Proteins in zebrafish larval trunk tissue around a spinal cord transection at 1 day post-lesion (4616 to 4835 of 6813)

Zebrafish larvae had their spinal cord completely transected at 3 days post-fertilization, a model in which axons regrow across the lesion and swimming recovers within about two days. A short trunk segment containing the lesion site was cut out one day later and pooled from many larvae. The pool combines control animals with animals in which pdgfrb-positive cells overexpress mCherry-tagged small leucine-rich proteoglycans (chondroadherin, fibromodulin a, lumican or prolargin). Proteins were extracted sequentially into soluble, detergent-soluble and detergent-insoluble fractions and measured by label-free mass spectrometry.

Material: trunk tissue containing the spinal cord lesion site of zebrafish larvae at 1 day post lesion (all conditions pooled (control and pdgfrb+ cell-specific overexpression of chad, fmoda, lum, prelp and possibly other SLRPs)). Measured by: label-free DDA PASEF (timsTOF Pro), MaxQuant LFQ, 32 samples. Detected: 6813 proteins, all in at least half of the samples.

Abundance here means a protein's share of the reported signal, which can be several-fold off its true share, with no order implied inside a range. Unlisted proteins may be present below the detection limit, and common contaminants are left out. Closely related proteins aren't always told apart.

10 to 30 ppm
A0A0G2KG42 (Uncharacterized protein); A0A0G2KV14 (NHL repeat containing 3); aaas (Achalasia, adrenocortical insufficiency, alacrimia) [Q6NW98]; alpk3a (Alpha-kinase 3a) [M9MMA7]; anapc1 (Anaphase-promoting complex subunit 1) [A0A2R8QA59]; ankrd44 (Ankyrin repeat domain 44) [E7FC91]; ap3b2 (AP-3 complex subunit beta) [A0A0G2KQL4]; arb2a (Cotranscriptional regulator ARB2A homolog) [Q7T297]; arfgef1 (ADP-ribosylation factor guanine nucleotide-exchange factor 1 (brefeldin A-inhibited)) [E7FGL2]; arfgef2 (ADP-ribosylation factor guanine nucleotide-exchange factor 2 (brefeldin A-inhibited)) [E7FCG1]; arhgap27 (Rho GTPase-activating protein 27) [E7FCI7]; arhgap27l (Rho GTPase-activating protein 27,-like) [A0A2R8QDR5]; arsb (Sulfatase domain-containing protein) [A0A286Y802].
asah1a (Ceramidase) [F1Q7Z4]; ascc2 (Activating signal cointegrator 1 complex subunit 2) [A2CEX4]; atad2 (ATPase family AAA domain-containing 2) [E7EXJ5]; atg101 (Autophagy-related protein 101) [Q3B736]; atp1b3a (Sodium/potassium-transporting ATPase subunit beta) [Q8QHI1]; brk1 (Probable protein BRICK1) [Q6IQ86]; brox (BRO1 domain-containing protein BROX) [A3KQV2]; ca5a (Carbonic anhydrase) [A8KB74]; CABZ01112331.1 (Cysteine-rich with EGF-like domains 1b) [E7F4A7]; ccdc141 (Coiled-coil domain-containing 141) [B0S755]; cetn4 (Centrin 4) [F1R789]; chd1 (DNA helicase) [A0A0R4IC05]; chd8 (Chromodomain-helicase-DNA-binding protein 8) [B0R0I6].
chek2 (Checkpoint kinase 2) [Q90ZY5]; cldni (Claudin) [Q90XR6]; cmah (Cytidine monophosphate-N-acetylneuraminic acid hydroxylase) [Q6GML1]; cpt1b (Carnitine O-palmitoyltransferase) [F6P7Z9]; CR848706.1 (Acyl-CoA synthetase family member 3) [E7F2S8]; crot (Carnitine O-octanoyltransferase) [F1QAI1]; ctsl.1 (Cathepsin L.1) [Q6DHT0]; cwc22 (Pre-mRNA-splicing factor CWC22 homolog) [Q08C72]; cyp2aa11 (Cytochrome P450, family 2, subfamily AA, polypeptide 11) [A0A0R4ISJ6]; cyp2x7 (Cytochrome P450, family 2, subfamily X, polypeptide 7) [F1QSM3]; cyp51 (Lanosterol 14-alpha demethylase) [Q1JPY5]; dao.1 (D-amino-acid oxidase, tandem duplicate 1) [A2BGT3]; dcp1b (Decapping mRNA 1B) [Q5RH08].
ddx10 (RNA helicase) [F8W3D4]; ddx24 (RNA helicase) [A0A0R4IA19]; ddx39b (RNA helicase) [Q7SXU7]; def6c (DEF6 guanine nucleotide exchange factor c) [Q1L978]; DKEY-63J1.3-001 (Novel protein similar to verebrate palmitoyl-protein thioesterase 2 (PPT2)) [A3KPZ6]; dph6 (Diphthine--ammonia ligase) [A2RV01]; dpysl4 (Dihydropyrimidinase-like 4) [A0A0R4IYX8]; edc3 (Enhancer of mRNA-decapping protein 3) [Q502M5]; efs (Embryonal Fyn-associated substrate) [A0A0G2KR69]; eif4e3 (Eukaryotic translation initiation factor 4E type 3) [Q66HY7]; eipr1 (EARP-interacting protein homolog) [Q5XJP1]; elmo1 (Engulfment and Cell motility 1 (Ced-12 homolog, C. elegans)) [Q6NV39]; eps15l1b (Uncharacterized protein) [A0A0G2L0S9].
ergic2 (Endoplasmic reticulum-Golgi intermediate compartment protein 2) [Q7T2D4]; esf1 (ESF1, nucleolar pre-rRNA-processing protein, homolog (S. cerevisiae)) [B8JKQ1]; esyt1a (Extended synaptotagmin-like protein 1a) [E9QHD7]; exoc3 (Exocyst complex component 3) [A0A2R8QH10]; exosc10 (Exosome component 10) [F1Q5Q7]; exosc7 (Exosome component 7) [A0A0R4ITZ7]; fam129ba (Niban apoptosis regulator 2a) [A1L1T1]; fermt3b (Fermitin family member 3b) [F1QPN5]; foxp1a (Forkhead box P1a) [F1Q4T2]; fuom (Fucose mutarotase) [Q7ZZ03]; galnt7 (Polypeptide N-acetylgalactosaminyltransferase) [A0A286YBK3]; gbp2 (Guanylate-binding protein 2) [E9QF26]; get4 (Guided entry of tail-anchored proteins factor 4) [F1R3Y3].
gnaia (Guanine nucleotide-binding protein (G protein), alpha-inhibiting activity polypeptide a) [Q7ZW82]; golga2 (Golgin subfamily A member 2) [A1IH00]; gorasp1 (Golgi reassembly-stacking protein 1a) [B0S774]; gpc4 (Glypican 4) [F1QKN6]; gripap1 (GRIP1-associated protein 1) [B0UYE9]; gtpbp1l (GTP-binding protein 1) [A3KQI1]; hacl1 (2-hydroxyacyl-CoA lyase 1) [F1RB36]; hexa (Beta-hexosaminidase) [F1RDQ5]; hkdc1 (Hexokinase) [B8A5H6]; hsdl1 (Inactive hydroxysteroid dehydrogenase-like protein 1) [A5WWC6]; hspa13 (Heat shock 70 kDa protein 13) [F1R8V0]; icmt (Protein-S-isoprenylcysteine O-methyltransferase) [F1R5J9]; im:7154036 (Fermitin family member 3a) [E7F448].
jagn1b (Protein jagunal homolog 1-B) [Q1L864]; kif11 (Kinesin family member 11) [F1QK82]; kifbp (KIF-binding protein) [A8WE67]; lancl2 (LanC lantibiotic synthetase component C-like 2 (bacterial)) [F1QHX0]; larp7 (La-related protein 7) [Q7ZWE3]; lcat (Lecithin-cholesterol acyltransferase) [A0A0R4IDL2]; lcmt1 (Leucine carboxyl methyltransferase 1) [F1R781]; letm2 (Leucine zipper-EF-hand-containing transmembrane protein 2) [F1QSQ8]; lin7c (Protein lin-7 homolog) [Q66IB0]; LOC100005536 (Transportin 2) [E7F948]; LOC101884882 [E7F9M7]; LOC103911589 (Uncharacterized LOC103911589) [A0A0G2KSF3]; LOC569045 (WD repeat-containing protein 44) [A5PN22].
LOC571912 (TatD DNase domain containing 3-like) [F1QWD1]; lpcat2 (Lysophosphatidylcholine acyltransferase 2) [Q502J0]; lrig1 (Leucine-rich repeats and immunoglobulin-like domains 1) [A0A2R8Q0J2]; lrrc40 (Leucine-rich repeat-containing protein 40) [Q7SXW3]; lrrfip2 (Leucine-rich repeat (in FLII)-interacting protein 2) [A0A0R4IMS4]; ly75 (Lymphocyte antigen 75) [F1QS24]; marcksl1a (MARCKS-related protein 1-A) [Q6PD99]; mia (MIA SH3 domain-containing) [B3DGK0]; minal (Bifunctional lysine-specific demethylase and histidyl-hydroxylase) [F1R7K2]; mpc1 (Mitochondrial pyruvate carrier) [F1Q6Z3]; mpdu1b (Mannose-P-dolichol utilization defect 1 protein homolog) [Q6IQH2]; mphosph8 (M-phase phosphoprotein 8) [B0S768]; msi1a (Uncharacterized protein LOC503755) [Q5CZN9].
mta1 (Metastasis-associated 1) [E7FC29]; mta3 (Metastasis-associated 1 family, member 3) [E7EY65]; mtmr9 (Myotubularin-related protein 9) [Q5RHK5]; mtx1a (Metaxin) [A2THY5]; myo1ea (Myosin IEa) [E7FDV0]; myo5b (Myosin VB) [F1QKS0]; nadl1.2 (L1 cell adhesion molecule, paralog a) [F1R9X3]; napepld (N-acyl-phosphatidylethanolamine-hydrolyzing phospholipase D) [A0A2R8RJ40]; ndufaf6 (NADH:ubiquinone oxidoreductase complex assembly factor 6) [F1QP26]; necap2 (NECAP endocytosis-associated 2) [F1RAQ5]; nlrc3l (NLR family, CARD domain-containing 3-like) [A0A0R4IY81]; noc2l (Nucleolar complex protein 2 homolog) [F1QFC4]; nol10 (Nucleolar protein 10) [Q802W4].
nosip (Nitric oxide synthase-interacting protein) [Q5U3S7]; npl (N-acetylneuraminate lyase) [A9C3P6]; ntmt2 (N-terminal Xaa-Pro-Lys N-methyltransferase 2) [B8JM82]; nucb2b (Nucb2b protein) [Q6NX06]; nup188 (Nucleoporin 188) [E7EXJ6]; nxf1 (Nuclear RNA export factor 1) [F1Q7H6]; ocrl (Phosphoinositide 5-phosphatase) [F1QIY4]; osbpl2a (Oxysterol-binding protein) [E7F4S3]; pank1b (Pantothenate kinase 1b) [F1QB40]; pard3 (Par-3 family cell polarity regulator alpha, b) [A2BEM7]; pbxip1b (Pre-B-cell leukemia homeobox-interacting protein 1b) [E7F6R0]; pdap1b (Pdgfa-associated protein 1b) [F1Q7P7]; pde3a (Phosphodiesterase) [F6P4K3].
pgm5 (Phosphoglucomutase 5) [B0R0B3]; phkg1a (Phosphorylase kinase) [A0JME5]; phyhd1 (Phytanoyl-CoA dioxygenase domain-containing protein 1) [Q5U3U0]; picalmb (Phosphatidylinositol binding clathrin assembly protein, like) [Q6AXI5]; pik3r1 (Phosphatidylinositol 3-kinase 85 kDa regulatory subunit alpha) [B0S6V7]; pkn2 (Serine/threonine-protein kinase N2) [A7MBL8]; pola2 (DNA polymerase alpha subunit B) [B0S687]; pole (DNA polymerase epsilon catalytic subunit) [B0V351]; polr3a (DNA-directed RNA polymerase subunit) [A0A0R4IV41]; ponzr1 (Plac8 onzin-related protein 1) [E7F147]; ppat (Amidophosphoribosyltransferase) [Q5RG54]; ppil2 (RING-type E3 ubiquitin transferase) [A2BGH2]; ppp4r1 (Protein phosphatase 4, regulatory subunit 1) [A0A0G2KU45].
prdm2b (PR domain-containing 2, with ZNF domain b) [F1QGQ8]; prkag2a (Protein kinase, AMP-activated, gamma 2 non-catalytic subunit a) [F8W5P9]; prkcq (Protein kinase C) [F1R506]; prkd2 (Protein kinase C) [A0A2R8RW52]; psmd9 (26S proteasome non-ATPase regulatory subunit 9) [Q6DH53]; psph (O-phosphoserine phosphohydrolase) [F6P9S3]; ptgdsb (Lipocalin-type prostaglandin D synthase-like protein) [Q8QGV5]; ptgis (Prostacyclin synthase) [F1RE08]; ptp4a3 (Protein tyrosine phosphatase 4A3a) [Q6NX92]; qtrt2 (Queuine tRNA-ribosyltransferase accessory subunit 2) [Q7ZVJ6]; rab12 (RAB12, member RAS oncogene family) [Q502Q0]; rab14l (Ras-related protein Rab-14) [F1QBP2]; rab4a (Ras-related protein Rab-4A) [Q6PHI9].
rabl6b (RAB, member RAS oncogene family-like 6b) [A0A0J9YIW5]; rad50 (RAD50 homolog, double strand break repair protein) [F8W411]; rbm15 (RNA-binding motif protein 15) [F1RCY7]; rbm34 (RNA-binding motif protein 34) [A0A2R8Q7F9]; renbp (GlcNAc 2-epimerase) [B0S6K7]; rhbdf1 (Inactive rhomboid protein 1) [Q6GMF8]; rilpl2 (RILP-like protein 2) [A4IGC3]; rin3 (Ras and Rab interactor 3) [E7FC22]; riok3 (Serine/threonine-protein kinase RIO3) [F1QCP9]; rps29 (40S ribosomal protein S29) [Q6Q419]; rpz4 (Rapunzel 4) [F1R3H1]; scaf4b (SR-related CTD-associated factor 4b) [R4GE22]; sec61b (Protein transport protein Sec61 subunit beta) [Q6DGH3].
serpine1 (Plasminogen activator inhibitor 1) [F1QRB8]; serpine2 (Serine (Or cysteine) proteinase inhibitor, clade E (Nexin, plasminogen activator inhibitor type 1), member 2) [Q7ZVL5]; setdb1b (Histone-lysine N-methyltransferase SETDB1-B) [Q08BR4]; sh3pxd2b (SH3 and PX domains 2B) [A0A0R4IRP5]; si:ch211-287b5.1 (VPS50 EARP/GARPII complex subunit) [F1R0A4]; si:dkey-103i16.1 (PPFIA-binding protein 1b) [B7ZVC4]; si:dkey-118j18.1 (Mitochondrial import inner membrane translocase subunit Tim21) [E7F4T6]; si:dkeyp-9d4.4 (Si:dkeyp-9d4.4) [E7FG24]; slc12a3 (Solute carrier family 12 member 3) [Q1LX46]; slc44a1a (Solute carrier family 44 member 1a) [F1Q9M4]; slc4a1ap (Solute carrier family 4 member 1 adaptor protein) [E7F3T1]; sort1b (Sortilin 1b) [A5PMG8]; spaca4l (Sperm acrosome-associated 4-like) [A0A2R8RYF0].
srcap (Snf2-related CREBBP activator protein) [E7FAZ7]; stag2a (Stromal antigen 2a) [A5WV17]; stam (Signal transducing adaptor molecule (SH3 domain and ITAM motif) 1) [A5PMY5]; stambpb (STAM-binding protein b) [F1QW91]; stk10 (Serine/threonine-protein kinase 10) [Q7SY52]; strn4 (Striatin, calmodulin-binding protein 4) [A0A0R4IRQ4]; stub1 (STIP1 homology and U-Box-containing protein 1) [F1Q8K3]; tdrd3 (Tudor domain-containing protein 3) [Q6NYG6]; tha1 (Threonine aldolase 1) [Q6GQM4]; tm9sf2 (Transmembrane 9 superfamily member) [B0S5D9]; tmem176 (Transmembrane protein 176) [B8A640]; tmsb (Thymosin beta) [Q9W7M8]; trappc11 (Trafficking protein particle complex subunit 11) [Q1RLX4].
tspan14 (Tetraspanin) [B8JL23]; txlng (Taxilin gamma) [F1QZ20]; txnipa (Thioredoxin interacting protein) [Q7ZWB6]; ube2g2 (Ubiquitin-conjugating enzyme E2G 2 (UBC7 homolog, yeast)) [Q4V9I8]; ubl5 (Ubiquitin-like protein 5) [Q7SXF2]; usf2 (Upstream transcription factor 2, c-fos-interacting) [Q1L959]; utp11l (U3 small nucleolar RNA-associated protein 11) [A2BGW6]; vps35l (VPS35 endosomal protein-sorting factor-like) [A4VCH4]; vps39 (VPS39 subunit of HOPS complex) [F1RCV6]; vwa1 (von Willebrand factor A domain-containing protein 1) [E7FF10]; vwa11 (von Willebrand factor A domain-containing 11) [A0A0G2KZ87]; wdr59 (WD repeat domain 59) [E7FE58]; wdr74 (WD repeat domain 74) [A0A2R8QGT8].
wdr91 (WD repeat-containing protein 91) [Q6TEN6]; wipi2 (WD repeat domain phosphoinositide-interacting protein 2) [F1QLJ9]; wtap (Pre-mRNA-splicing regulator WTAP) [Q7SXL7]; wu:fb95a05 (TRPM8 channel-associated factor homolog isoform X1) [F1QL62]; wu:fi36a10 (Membrane-associated guanylate kinase inverted 3) [A0A0R4IGT8]; zftraf1 (Zinc finger TRAF-type-containing protein 1) [Q08CH8]; zgc:100870 (BolA family member 3) [Q6DC87]; zgc:112496 [F1Q4Q1]; zgc:136872 (Zgc:136872) [F1QW40]; zgc:153258 (FinTRIM family, member 86) [F1R437]; znf384l (Zinc finger protein 384 like) [Q1LUU8]; zzef1 (Zinc finger, ZZ-type with EF hand domain 1) [A0A0R4IX34].